**Macaca fascicularis BRSK1 (BR serine/threonine kinase 1)**

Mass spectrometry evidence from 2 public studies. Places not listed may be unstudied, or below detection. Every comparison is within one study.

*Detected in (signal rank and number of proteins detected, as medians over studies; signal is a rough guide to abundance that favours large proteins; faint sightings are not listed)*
* cerebral cortex | rank 1200 of 5300 (1 study)
* spinal cord | rank 1300 of 5200 (1 study)

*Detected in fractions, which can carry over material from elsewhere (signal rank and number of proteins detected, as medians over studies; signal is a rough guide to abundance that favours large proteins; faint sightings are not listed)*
* cerebral cortex, synaptosomes | rank 1600 of 7900 (1 study)